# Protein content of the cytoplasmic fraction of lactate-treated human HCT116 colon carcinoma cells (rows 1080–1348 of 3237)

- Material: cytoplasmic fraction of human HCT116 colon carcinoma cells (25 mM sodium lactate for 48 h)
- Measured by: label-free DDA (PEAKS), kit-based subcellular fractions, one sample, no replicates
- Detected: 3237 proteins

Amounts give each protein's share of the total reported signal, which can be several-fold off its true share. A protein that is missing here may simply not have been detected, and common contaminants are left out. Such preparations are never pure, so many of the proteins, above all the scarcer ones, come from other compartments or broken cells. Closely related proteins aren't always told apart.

UBE2M (NEDD8-conjugating enzyme Ubc12) [P61081]: 89 ppm; MYH10 (Myosin-10) [P35580]: 89 ppm, annotated in: cell projection and lamellipodium; MRPS22 (Small ribosomal subunit protein mS22) [P82650]: 89 ppm, annotated in: mitochondrion; OGDH (2-oxoglutarate dehydrogenase complex component E1) [Q02218]: 89 ppm, annotated in: mitochondrion and nucleus; BPNT1 (3'(2'),5'-bisphosphate nucleotidase 1) [O95861]: 88 ppm; BSG (Basigin) [P35613]: 88 ppm, annotated in: melanosome and cell membrane; NCBP1 (Nuclear cap-binding protein subunit 1) [Q09161]: 88 ppm, annotated in: nucleus and cytoplasm; NUP133 (Nuclear pore complex protein Nup133) [Q8WUM0]: 88 ppm, annotated in: nucleus and nuclear pore complex; EIF1AX (Eukaryotic translation initiation factor 1A, X-chromosomal) [P47813]: 88 ppm, annotated in: cytoplasm; PPP1CA (Serine/threonine-protein phosphatase PP1-alpha catalytic subunit) [P62136]: 88 ppm, annotated in: cytoplasm and nucleus; SNRPG (Small nuclear ribonucleoprotein G) [P62308]: 87 ppm, annotated in: cytoplasm and cytosol; ROCK2 (Rho-associated protein kinase 2) [O75116]: 87 ppm, annotated in: cytoplasm and cell membrane; GNL1 (Guanine nucleotide-binding protein-like 1) [P36915]: 87 ppm; CDC73 (Parafibromin) [Q6P1J9]: 87 ppm, annotated in: nucleus; GFUS (GDP-L-fucose synthase) [Q13630]: 87 ppm.
SEPTIN7 (Septin-7) [Q16181]: 87 ppm, annotated in: cytoplasm and chromosome; PTPA (Serine/threonine-protein phosphatase 2A activator) [Q15257]: 86 ppm, annotated in: cytoplasm and nucleus; NT5C2 (Cytosolic purine 5'-nucleotidase) [P49902]: 86 ppm, annotated in: cytoplasm and cytosol; CBX5 (Chromobox protein homolog 5) [P45973]: 85 ppm, annotated in: nucleus and chromosome; POP1 (Ribonucleases P/MRP protein subunit POP1) [Q99575]: 85 ppm, annotated in: nucleus and nucleolus; POLR2C (DNA-directed RNA polymerase II subunit RPB3) [P19387]: 85 ppm, annotated in: nucleus; GLG1 (Golgi apparatus protein 1) [Q92896]: 84 ppm, annotated in: Golgi and cytoplasm; IPO9 (Importin-9) [Q96P70]: 84 ppm, annotated in: cytoplasm and nucleus; RCC2 (Protein RCC2) [Q9P258]: 84 ppm, annotated in: nucleus and nucleolus; MRPS18B (Small ribosomal subunit protein mS40) [Q9Y676]: 84 ppm, annotated in: mitochondrion; SRI (Sorcin) [P30626]: 84 ppm, annotated in: cytoplasm and sarcoplasmic reticulum membrane; DIAPH1 (Protein diaphanous homolog 1) [O60610]: 84 ppm, annotated in: cell membrane and cell projection; PDE12 (2',5'-phosphodiesterase 12) [Q6L8Q7]: 84 ppm, annotated in: mitochondrion; AGL (Glycogen debranching enzyme) [P35573]: 83 ppm, annotated in: cytoplasm; OSBP (Oxysterol-binding protein 1) [P22059]: 83 ppm, annotated in: cytoplasm and cytosol.
HTRA2 (Serine protease HTRA2, mitochondrial) [O43464]: 82 ppm, annotated in: mitochondrion and endoplasmic reticulum; SNX9 (Sorting nexin-9) [Q9Y5X1]: 82 ppm, annotated in: cytoplasmic vesicle membrane and cell membrane; AKAP13 (A-kinase anchor protein 13) [Q12802]: 82 ppm, annotated in: cytoplasm and cytosol; COPS8 (COP9 signalosome complex subunit 8) [Q99627]: 82 ppm, annotated in: cytoplasm and nucleus; GLS (Glutaminase kidney isoform, mitochondrial) [O94925]: 82 ppm, annotated in: mitochondrion and cytoplasm; MYO6 (Unconventional myosin-VI) [Q9UM54]: 82 ppm, annotated in: Golgi and nucleus; EIF4A2 (Eukaryotic initiation factor 4A-II) [Q14240]: 82 ppm; EXOSC3 (Exosome complex component RRP40) [Q9NQT5]: 82 ppm, annotated in: cytoplasm and nucleus; PTK2 (Focal adhesion kinase 1) [Q05397]: 82 ppm, annotated in: cell junction and focal adhesion; HSPA4L (Heat shock 70 kDa protein 4L) [O95757]: 82 ppm, annotated in: cytoplasm and nucleus; SULT1A4 (Sulfotransferase 1A4) [P0DMN0]: 82 ppm, annotated in: cytoplasm; TRMT112 (Multifunctional methyltransferase subunit TRM112-like protein) [Q9UI30]: 81 ppm, annotated in: nucleus and nucleoplasm; GGCT (Gamma-glutamylcyclotransferase) [O75223]: 81 ppm; MRPS35 (Small ribosomal subunit protein mS35) [P82673]: 81 ppm, annotated in: mitochondrion; ENOPH1 (Enolase-phosphatase E1) [Q9UHY7]: 81 ppm, annotated in: cytoplasm and nucleus.
FAT1 (Protocadherin Fat 1) [Q14517]: 81 ppm, annotated in: cell membrane and nucleus; AKR1B1 (Aldo-keto reductase family 1 member B1) [P15121]: 81 ppm, annotated in: cytoplasm; HINT2 (Adenosine 5'-monophosphoramidase HINT2) [Q9BX68]: 81 ppm, annotated in: mitochondrion; PRCP (Lysosomal Pro-X carboxypeptidase) [P42785]: 81 ppm, annotated in: lysosome; ARPC4 (Actin-related protein 2/3 complex subunit 4) [P59998]: 80 ppm, annotated in: cytoplasm and cytoskeleton; LLGL2 (LLGL scribble cell polarity complex component 2) [Q6P1M3]: 80 ppm, annotated in: cytoplasm; UGP2 (UTP--glucose-1-phosphate uridylyltransferase) [Q16851]: 80 ppm, annotated in: cytoplasm; PNN (Pinin) [Q9H307]: 80 ppm, annotated in: nucleus and cell junction; USP11 (Ubiquitin carboxyl-terminal hydrolase 11) [P51784]: 80 ppm, annotated in: nucleus and cytoplasm; GNB1 (Guanine nucleotide-binding protein G(I)/G(S)/G(T) subunit beta-1) [P62873]: 80 ppm; ANXA6 (Annexin A6) [P08133]: 80 ppm, annotated in: cytoplasm and melanosome; LHPP (Phospholysine phosphohistidine inorganic pyrophosphate phosphatase) [Q9H008]: 80 ppm, annotated in: cytoplasm and nucleus; H1-2 (Histone H1.2) [P16403]: 79 ppm, annotated in: nucleus and chromosome; MRPS27 (Small ribosomal subunit protein mS27) [Q92552]: 79 ppm, annotated in: cytoplasm and mitochondrion; CNN3 (Calponin-3) [Q15417]: 79 ppm.
AP2M1 (AP-2 complex subunit mu) [Q96CW1]: 79 ppm, annotated in: cell membrane and membrane; AP1B1 (AP-1 complex subunit beta-1) [Q10567]: 79 ppm, annotated in: Golgi and cytoplasmic vesicle; H3-3A (Histone H3.3) [P84243]: 79 ppm, annotated in: nucleus and chromosome; RDX (Radixin) [P35241]: 78 ppm, annotated in: cell membrane and cytoplasm; TTC1 (Tetratricopeptide repeat protein 1) [Q99614]: 78 ppm; TJP1 (Tight junction protein 1) [Q07157]: 78 ppm, annotated in: cell membrane and cell junction; POLR2B (DNA-directed RNA polymerase II subunit RPB2) [P30876]: 78 ppm, annotated in: nucleus; ADNP (Activity-dependent neuroprotector homeobox protein) [Q9H2P0]: 78 ppm, annotated in: nucleus and chromosome; LARP1 (La-related protein 1) [Q6PKG0]: 78 ppm, annotated in: cytoplasm and cytoplasmic granule; IL18 (Interleukin-18) [Q14116]: 77 ppm, annotated in: cytoplasm and cytosol; FTO (Alpha-ketoglutarate-dependent dioxygenase FTO) [Q9C0B1]: 77 ppm, annotated in: nucleus and cytoplasm; DAZAP1 (DAZ-associated protein 1) [Q96EP5]: 77 ppm, annotated in: cytoplasm and nucleus; YTHDF2 (YTH domain-containing family protein 2) [Q9Y5A9]: 77 ppm, annotated in: cytoplasm and cytosol; KPNA3 (Importin subunit alpha-4) [O00505]: 77 ppm, annotated in: cytoplasm and nucleus; RFC2 (Replication factor C subunit 2) [P35250]: 77 ppm, annotated in: nucleus.
PYCR2 (Pyrroline-5-carboxylate reductase 2) [Q96C36]: 76 ppm, annotated in: cytoplasm and mitochondrion; GMPR2 (GMP reductase 2) [Q9P2T1]: 76 ppm; GPS1 (COP9 signalosome complex subunit 1) [Q13098]: 76 ppm, annotated in: cytoplasm and nucleus; H1-10 (Histone H1.10) [Q92522]: 76 ppm, annotated in: nucleus and chromosome; RIDA (2-iminobutanoate/2-iminopropanoate deaminase) [P52758]: 76 ppm, annotated in: cytoplasm and nucleus; BLVRA (Biliverdin reductase A) [P53004]: 76 ppm, annotated in: cytoplasm and cytosol; CCDC6 (Coiled-coil domain-containing protein 6) [Q16204]: 76 ppm, annotated in: cytoplasm and cytoskeleton; ARPC3 (Actin-related protein 2/3 complex subunit 3) [O15145]: 75 ppm, annotated in: cytoplasm and cytoskeleton; PFDN4 (Prefoldin subunit 4) [Q9NQP4]: 75 ppm, annotated in: nucleus and cytoplasm; BID (BH3-interacting domain death agonist) [P55957]: 75 ppm, annotated in: cytoplasm and mitochondrion; CUL1 (Cullin-1) [Q13616]: 75 ppm; PPIF (Peptidyl-prolyl cis-trans isomerase F, mitochondrial) [P30405]: 75 ppm, annotated in: mitochondrion; LACTB2 (Endoribonuclease LACTB2) [Q53H82]: 75 ppm, annotated in: mitochondrion; PRPF40A (Pre-mRNA-processing factor 40 homolog A) [O75400]: 75 ppm, annotated in: nucleus; NAA50 (N-alpha-acetyltransferase 50) [Q9GZZ1]: 74 ppm, annotated in: cytoplasm and nucleus.
RPS27L (Ribosomal protein eS27-like) [Q71UM5]: 74 ppm; CIAO1 (Probable cytosolic iron-sulfur protein assembly protein CIAO1) [O76071]: 73 ppm, annotated in: cytoplasm; RBM4 (RNA-binding protein 4) [Q9BWF3]: 73 ppm, annotated in: nucleus and nucleolus; PPP2R2A (Serine/threonine-protein phosphatase 2A 55 kDa regulatory subunit B alpha isoform) [P63151]: 73 ppm; ZYX (Zyxin) [Q15942]: 73 ppm, annotated in: cytoplasm and cytoskeleton; SLC38A2 (Sodium-coupled neutral amino acid symporter 2) [Q96QD8]: 73 ppm, annotated in: cell membrane; UTP25 (U3 small nucleolar RNA-associated protein 25 homolog) [Q68CQ4]: 73 ppm, annotated in: nucleus and nucleolus; CAST (Calpastatin) [P20810]: 73 ppm; PPP1R14B (Protein phosphatase 1 regulatory subunit 14B) [Q96C90]: 72 ppm, annotated in: cytoplasm; ITGA3 (Integrin alpha-3) [P26006]: 72 ppm, annotated in: cell membrane and cell projection; SLC3A2 (Amino acid transporter heavy chain SLC3A2) [P08195]: 72 ppm, annotated in: apical cell membrane and cell membrane; NHP2 (H/ACA ribonucleoprotein complex subunit 2) [Q9NX24]: 71 ppm, annotated in: nucleus and nucleolus; TBCB (Tubulin-folding cofactor B) [Q99426]: 71 ppm, annotated in: cytoplasm and cytoskeleton; NUDCD1 (NudC domain-containing protein 1) [Q96RS6]: 71 ppm, annotated in: cytoplasm and nucleus; PPP4C (Serine/threonine-protein phosphatase 4 catalytic subunit) [P60510]: 71 ppm, annotated in: cytoplasm and nucleus.
JMJD6 (Bifunctional arginine demethylase and lysyl-hydroxylase JMJD6) [Q6NYC1]: 70 ppm, annotated in: nucleus and nucleoplasm; TNPO3 (Transportin-3) [Q9Y5L0]: 70 ppm, annotated in: nucleus and cytoplasm; MKI67 (Proliferation marker protein Ki-67) [P46013]: 70 ppm, annotated in: chromosome and nucleus; NFKB2 (Nuclear factor NF-kappa-B p100 subunit) [Q00653]: 70 ppm, annotated in: nucleus and cytoplasm; HNRNPUL2 (Heterogeneous nuclear ribonucleoprotein U-like protein 2) [Q1KMD3]: 70 ppm, annotated in: nucleus; TP53BP1 (TP53-binding protein 1) [Q12888]: 69 ppm, annotated in: nucleus and chromosome; TCERG1 (Transcription elongation regulator 1) [O14776]: 69 ppm, annotated in: nucleus; BARGIN (Bargin) [Q6ZT62]: 69 ppm, annotated in: cell membrane and cytoplasm; DDX54 (ATP-dependent RNA helicase DDX54) [Q8TDD1]: 68 ppm, annotated in: nucleus and nucleolus; SIAE (Sialate O-acetylesterase) [Q9HAT2]: 68 ppm, annotated in: lysosome and cytoplasm; S100A11 (Protein S100-A11) [P31949]: 68 ppm, annotated in: cytoplasm and nucleus; AK1 (Adenylate kinase isoenzyme 1) [P00568]: 68 ppm, annotated in: cytoplasm; RPP30 (Ribonuclease P protein subunit p30) [P78346]: 68 ppm, annotated in: nucleus and nucleolus; NPLOC4 (Nuclear protein localization protein 4 homolog) [Q8TAT6]: 68 ppm, annotated in: cytoplasm and cytosol; RHOA (Transforming protein RhoA) [P61586]: 68 ppm, annotated in: cell membrane and cytoplasm.
IMPA1 (Inositol monophosphatase 1) [P29218]: 67 ppm, annotated in: cytoplasm; SMAP (Small acidic protein) [O00193]: 67 ppm; CTSZ (Cathepsin Z) [Q9UBR2]: 67 ppm, annotated in: lysosome; NOSIP (Nitric oxide synthase-interacting protein) [Q9Y314]: 67 ppm, annotated in: cytoplasm and nucleus; MEPCE (7SK snRNA methylphosphate capping enzyme) [Q7L2J0]: 67 ppm, annotated in: nucleus; SMARCC1 (SWI/SNF complex subunit SMARCC1) [Q92922]: 67 ppm, annotated in: nucleus and cytoplasm; DDX47 (Probable ATP-dependent RNA helicase DDX47) [Q9H0S4]: 67 ppm, annotated in: nucleus and nucleolus; CDK9 (Cyclin-dependent kinase 9) [P50750]: 67 ppm, annotated in: nucleus and cytoplasm; PPAT (Amidophosphoribosyltransferase) [Q06203]: 67 ppm; ACADSB (Short/branched chain specific acyl-CoA dehydrogenase, mitochondrial) [P45954]: 67 ppm, annotated in: mitochondrion; SMU1 (WD40 repeat-containing protein SMU1) [Q2TAY7]: 67 ppm, annotated in: cytoplasm and nucleus; DNASE2 (Deoxyribonuclease-2-alpha) [O00115]: 67 ppm, annotated in: lysosome; ETF1 (Eukaryotic peptide chain release factor subunit 1) [P62495]: 66 ppm, annotated in: cytoplasm; TCEA1 (Transcription elongation factor A protein 1) [P23193]: 66 ppm, annotated in: nucleus; TSFM (Elongation factor Ts, mitochondrial) [P43897]: 66 ppm, annotated in: mitochondrion.
ARF5 (ADP-ribosylation factor 5) [P84085]: 66 ppm, annotated in: Golgi and cytoplasm; ATXN2L (Ataxin-2-like protein) [Q8WWM7]: 66 ppm, annotated in: membrane and cytoplasm; STXBP2 (Syntaxin-binding protein 2) [Q15833]: 66 ppm; BROX (BRO1 domain-containing protein BROX) [Q5VW32]: 66 ppm, annotated in: nucleus; SF3A2 (Splicing factor 3A subunit 2) [Q15428]: 66 ppm, annotated in: nucleus; RBM12B (RNA-binding protein 12B) [Q8IXT5]: 66 ppm; PTPN11 (Tyrosine-protein phosphatase non-receptor type 11) [Q06124]: 65 ppm, annotated in: cytoplasm and nucleus; SPAG9 (C-Jun-amino-terminal kinase-interacting protein 4) [O60271]: 65 ppm, annotated in: cytoplasm and perinuclear region; BOP1 (Ribosome biogenesis protein BOP1) [Q14137]: 65 ppm, annotated in: nucleus and nucleolus; PTGR1 (Prostaglandin reductase 1) [Q14914]: 65 ppm, annotated in: cytoplasm; TCF25 (Ribosome quality control complex subunit TCF25) [Q9BQ70]: 65 ppm, annotated in: nucleus and cytoplasm; ARMT1 (Damage-control phosphatase ARMT1) [Q9H993]: 65 ppm; LAMP1 (Lysosome-associated membrane glycoprotein 1) [P11279]: 65 ppm, annotated in: lysosome and endosome membrane; SULT1A1 (Sulfotransferase 1A1) [P50225]: 65 ppm, annotated in: cytoplasm; FHL2 (Four and a half LIM domains protein 2) [Q14192]: 64 ppm, annotated in: cytoplasm and nucleus.
S100A13 (Protein S100-A13) [Q99584]: 64 ppm, annotated in: cytoplasm and secreted; GSPT1 (Eukaryotic peptide chain release factor GTP-binding subunit ERF3A) [P15170]: 64 ppm; NXN (Nucleoredoxin) [Q6DKJ4]: 64 ppm, annotated in: cytoplasm and cytosol; RRS1 (Ribosome biogenesis regulatory protein homolog) [Q15050]: 64 ppm, annotated in: nucleus and nucleolus; NHLRC2 (NHL repeat-containing protein 2) [Q8NBF2]: 64 ppm, annotated in: cytoplasm and cytosol; WRNIP1 (ATPase WRNIP1) [Q96S55]: 64 ppm, annotated in: nucleus and cytoplasm; MRPS23 (Small ribosomal subunit protein mS23) [Q9Y3D9]: 64 ppm, annotated in: mitochondrion; TRIM47 (E3 ubiquitin-protein ligase TRIM47) [Q96LD4]: 63 ppm, annotated in: cytoplasm and nucleus; XPO5 (Exportin-5) [Q9HAV4]: 63 ppm, annotated in: nucleus and cytoplasm; CNOT1 (CCR4-NOT transcription complex subunit 1) [A5YKK6]: 63 ppm, annotated in: cytoplasm and p-body; PLS1 (Plastin-1) [Q14651]: 63 ppm, annotated in: cytoplasm and cell projection; PTCD3 (Small ribosomal subunit protein mS39) [Q96EY7]: 63 ppm, annotated in: mitochondrion; DNPEP (Aspartyl aminopeptidase) [Q9ULA0]: 63 ppm, annotated in: cytoplasm; SARS2 (Serine--tRNA ligase, mitochondrial) [Q9NP81]: 63 ppm, annotated in: mitochondrion; SMC1A (Structural maintenance of chromosomes protein 1A) [Q14683]: 63 ppm, annotated in: nucleus and chromosome.
PTMS (Parathymosin) [P20962]: 62 ppm; DNM2 (Dynamin-2) [P50570]: 62 ppm, annotated in: cytoplasm and cytoskeleton; VPS29 (Vacuolar protein sorting-associated protein 29) [Q9UBQ0]: 62 ppm, annotated in: cytoplasm and membrane; HIBADH (3-hydroxyisobutyrate dehydrogenase, mitochondrial) [P31937]: 62 ppm, annotated in: mitochondrion; PNPO (Pyridoxine-5'-phosphate oxidase) [Q9NVS9]: 62 ppm; H1-0 (Histone H1.0) [P07305]: 62 ppm, annotated in: nucleus and chromosome; OXSR1 (Serine/threonine-protein kinase OSR1) [O95747]: 61 ppm, annotated in: cytoplasm; PPIG (Peptidyl-prolyl cis-trans isomerase G) [Q13427]: 61 ppm, annotated in: nucleus; LSM6 (U6 snRNA-associated Sm-like protein LSm6) [P62312]: 61 ppm, annotated in: cytoplasm and nucleus; TOMM34 (Mitochondrial import receptor subunit TOM34) [Q15785]: 61 ppm, annotated in: cytoplasm and mitochondrion; FAM120A (Constitutive coactivator of PPAR-gamma-like protein 1) [Q9NZB2]: 60 ppm, annotated in: cytoplasm and cell membrane; IVD (Isovaleryl-CoA dehydrogenase, mitochondrial) [P26440]: 60 ppm, annotated in: mitochondrion; DNAJC8 (DnaJ homolog subfamily C member 8) [O75937]: 60 ppm, annotated in: nucleus; ACBD3 (Golgi resident protein GCP60) [Q9H3P7]: 60 ppm, annotated in: Golgi and mitochondrion; RRM1 (Ribonucleoside-diphosphate reductase large subunit) [P23921]: 60 ppm, annotated in: cytoplasm.
MRPS9 (Small ribosomal subunit protein uS9m) [P82933]: 60 ppm, annotated in: mitochondrion; PPP1R9B (Neurabin-2) [Q96SB3]: 60 ppm, annotated in: cytoplasm and cytoskeleton; ITGA2 (Integrin alpha-2) [P17301]: 60 ppm, annotated in: membrane; NUCB1 (Nucleobindin-1) [Q02818]: 60 ppm, annotated in: Golgi and cytoplasm; CTDP1 (RNA polymerase II subunit A C-terminal domain phosphatase) [Q9Y5B0]: 60 ppm, annotated in: nucleus and cytoplasm; POMP (Proteasome maturation protein) [Q9Y244]: 60 ppm, annotated in: cytoplasm and cytosol; EIF4EBP1 (Eukaryotic translation initiation factor 4E-binding protein 1) [Q13541]: 60 ppm, annotated in: cytoplasm and nucleus; TERF2IP (Telomeric repeat-binding factor 2-interacting protein 1) [Q9NYB0]: 59 ppm, annotated in: nucleus and cytoplasm; RNASET2 (Ribonuclease T2) [O00584]: 59 ppm, annotated in: secreted and lysosome; KPNA6 (Importin subunit alpha-7) [O60684]: 59 ppm; GBE1 (1,4-alpha-glucan-branching enzyme) [Q04446]: 59 ppm; SMN1 (Survival motor neuron protein) [Q16637]: 59 ppm, annotated in: nucleus and gem; PRPSAP1 (Phosphoribosyl pyrophosphate synthase-associated protein 1) [Q14558]: 59 ppm; GTF2F2 (General transcription factor IIF subunit 2) [P13984]: 59 ppm, annotated in: nucleus; AKAP8L (A-kinase anchor protein 8-like) [Q9ULX6]: 58 ppm, annotated in: nucleus and pml body.
MTDH (Protein LYRIC) [Q86UE4]: 58 ppm, annotated in: endoplasmic reticulum and nucleus; HNRNPH3 (Heterogeneous nuclear ribonucleoprotein H3) [P31942]: 58 ppm, annotated in: nucleus; USP15 (Ubiquitin carboxyl-terminal hydrolase 15) [Q9Y4E8]: 58 ppm, annotated in: cytoplasm and nucleus; DCXR (L-xylulose reductase) [Q7Z4W1]: 58 ppm, annotated in: membrane; CUL3 (Cullin-3) [Q13618]: 57 ppm, annotated in: nucleus and Golgi; DBNL (Drebrin-like protein) [Q9UJU6]: 57 ppm, annotated in: cytoplasm and cytoskeleton; MCCC2 (Methylcrotonoyl-CoA carboxylase beta chain, mitochondrial) [Q9HCC0]: 57 ppm, annotated in: mitochondrion; MRPS31 (Small ribosomal subunit protein mS31) [Q92665]: 57 ppm, annotated in: mitochondrion; TUBG1 (Tubulin gamma-1 chain) [P23258]: 57 ppm, annotated in: cytoplasm and cytoskeleton; UBXN7 (UBX domain-containing protein 7) [O94888]: 57 ppm, annotated in: nucleus; PALLD (Palladin) [Q8WX93]: 57 ppm, annotated in: cytoplasm and cytoskeleton; ERP44 (Endoplasmic reticulum resident protein 44) [Q9BS26]: 57 ppm, annotated in: endoplasmic reticulum; HNRNPLL (Heterogeneous nuclear ribonucleoprotein L-like) [Q8WVV9]: 57 ppm; PML (Protein PML) [P29590]: 57 ppm, annotated in: nucleus and nucleoplasm; TUBB2B (Tubulin beta-2B chain) [Q9BVA1]: 57 ppm, annotated in: cytoplasm and cytoskeleton.
HDAC2 (Histone deacetylase 2) [Q92769]: 56 ppm, annotated in: nucleus and cytoplasm; DCAF7 (DDB1- and CUL4-associated factor 7) [P61962]: 56 ppm, annotated in: cytoplasm and nucleus; ATP6V1G1 (V-type proton ATPase subunit G 1) [O75348]: 56 ppm, annotated in: apical cell membrane; GTF3C1 (General transcription factor 3C polypeptide 1) [Q12789]: 56 ppm, annotated in: nucleus; KRR1 (KRR1 small subunit processome component homolog) [Q13601]: 56 ppm, annotated in: nucleus and nucleolus; WDR12 (Ribosome biogenesis protein WDR12) [Q9GZL7]: 56 ppm, annotated in: nucleus and nucleolus; HK1 (Hexokinase-1) [P19367]: 56 ppm, annotated in: mitochondrion and cytoplasm; ETHE1 (Persulfide dioxygenase ETHE1, mitochondrial) [O95571]: 56 ppm, annotated in: cytoplasm and nucleus; MYCBP (c-Myc-binding protein) [Q99417]: 56 ppm, annotated in: cytoplasm and nucleus; PFDN6 (Prefoldin subunit 6) [O15212]: 56 ppm; POLR1G (DNA-directed RNA polymerase I subunit RPA34) [O15446]: 55 ppm, annotated in: nucleus and nucleolus; SNRPB2 (U2 small nuclear ribonucleoprotein B'') [P08579]: 55 ppm, annotated in: nucleus; MPP7 (MAGUK p55 subfamily member 7) [Q5T2T1]: 55 ppm, annotated in: membrane and lateral cell membrane; DNM1L (Dynamin-1-like protein) [O00429]: 55 ppm, annotated in: cytoplasm and cytosol; TSNAX (Translin-associated protein X) [Q99598]: 55 ppm, annotated in: cytoplasm and perinuclear region.
SRP19 (Signal recognition particle 19 kDa protein) [P09132]: 55 ppm, annotated in: cytoplasm and nucleus; ATXN10 (Ataxin-10) [Q9UBB4]: 55 ppm, annotated in: cytoplasm and perinuclear region; TSTD1 (Thiosulfate:glutathione sulfurtransferase) [Q8NFU3]: 55 ppm, annotated in: cytoplasm and perinuclear region; BRD2 (Bromodomain-containing protein 2) [P25440]: 54 ppm, annotated in: nucleus and chromosome; DCPS (m7GpppX diphosphatase) [Q96C86]: 54 ppm, annotated in: cytoplasm and nucleus; MTHFD1L (Monofunctional C1-tetrahydrofolate synthase, mitochondrial) [Q6UB35]: 54 ppm, annotated in: mitochondrion; PDHX (Pyruvate dehydrogenase protein X component, mitochondrial) [O00330]: 54 ppm, annotated in: mitochondrion; DLG1 (Disks large homolog 1) [Q12959]: 54 ppm, annotated in: cell membrane and basolateral cell membrane; ABHD11 (sn-1-specific diacylglycerol lipase ABHD11) [Q8NFV4]: 54 ppm, annotated in: mitochondrion; DR1 (Protein Dr1) [Q01658]: 54 ppm, annotated in: nucleus; ACSL5 (Long-chain-fatty-acid--CoA ligase 5) [Q9ULC5]: 53 ppm, annotated in: mitochondrion and endoplasmic reticulum; UFM1 (Ubiquitin-fold modifier 1) [P61960]: 53 ppm, annotated in: nucleus and cytoplasm; UBE2V1 (Ubiquitin-conjugating enzyme E2 variant 1) [Q13404]: 53 ppm, annotated in: nucleus; CUL2 (Cullin-2) [Q13617]: 53 ppm, annotated in: nucleus; CTNNBL1 (Beta-catenin-like protein 1) [Q8WYA6]: 53 ppm, annotated in: nucleus and cytoplasm.
MAVS (Mitochondrial antiviral-signaling protein) [Q7Z434]: 53 ppm, annotated in: mitochondrion and peroxisome; SEPTIN11 (Septin-11) [Q9NVA2]: 53 ppm, annotated in: cytoplasm and cytoskeleton; GAMT (Guanidinoacetate N-methyltransferase) [Q14353]: 53 ppm; PPL (Periplakin) [O60437]: 53 ppm, annotated in: cell junction and desmosome; GOPC (Golgi-associated PDZ and coiled-coil motif-containing protein) [Q9HD26]: 53 ppm, annotated in: cytoplasm and Golgi; PSMD10 (26S proteasome non-ATPase regulatory subunit 10) [O75832]: 52 ppm, annotated in: cytoplasm and nucleus; VAPA (Vesicle-associated membrane protein-associated protein A) [Q9P0L0]: 52 ppm, annotated in: endoplasmic reticulum and cell membrane; GTPBP4 (GTP-binding protein 4) [Q9BZE4]: 52 ppm, annotated in: nucleus and nucleolus; EXOSC4 (Exosome complex component RRP41) [Q9NPD3]: 52 ppm, annotated in: cytoplasm and nucleus; H2AX (Histone H2AX) [P16104]: 52 ppm, annotated in: nucleus and chromosome; ARPC1A (Actin-related protein 2/3 complex subunit 1A) [Q92747]: 52 ppm, annotated in: cytoplasm and cytoskeleton; ACTL6A (Actin-like protein 6A) [O96019]: 52 ppm, annotated in: nucleus; TRMT1L (tRNA (guanine(27)-N(2))-dimethyltransferase) [Q7Z2T5]: 52 ppm, annotated in: nucleus and nucleolus; AIP (AH receptor-interacting protein) [O00170]: 52 ppm, annotated in: cytoplasm; LGMN (Legumain) [Q99538]: 52 ppm, annotated in: lysosome.
STK24 (Serine/threonine-protein kinase 24) [Q9Y6E0]: 52 ppm, annotated in: cytoplasm and nucleus; ASS1 (Argininosuccinate synthase) [P00966]: 51 ppm, annotated in: cytoplasm and cytosol; DDAH1 (N(G),N(G)-dimethylarginine dimethylaminohydrolase 1) [O94760]: 51 ppm; NUDT2 (Bis(5'-nucleosyl)-tetraphosphatase [asymmetrical]) [P50583]: 51 ppm; PLPBP (Pyridoxal phosphate homeostasis protein) [O94903]: 51 ppm; ALCAM (CD166 antigen) [Q13740]: 51 ppm, annotated in: cell membrane and cell projection; CNP (2',3'-cyclic-nucleotide 3'-phosphodiesterase) [P09543]: 51 ppm, annotated in: membrane and melanosome; DNAAF5 (Dynein axonemal assembly factor 5) [Q86Y56]: 51 ppm, annotated in: cytoplasm and dynein axonemal particle; TIMM13 (Mitochondrial import inner membrane translocase subunit Tim13) [Q9Y5L4]: 51 ppm, annotated in: mitochondrion; CUL4B (Cullin-4B) [Q13620]: 50 ppm, annotated in: cytoplasm and nucleus; ASMTL (Probable bifunctional dTTP/UTP pyrophosphatase/methyltransferase protein) [O95671]: 50 ppm; EDC3 (Enhancer of mRNA-decapping protein 3) [Q96F86]: 50 ppm, annotated in: cytoplasm and p-body; DEK (Protein DEK) [P35659]: 50 ppm, annotated in: nucleus; SUPT6H (Transcription elongation factor SPT6) [Q7KZ85]: 50 ppm, annotated in: nucleus.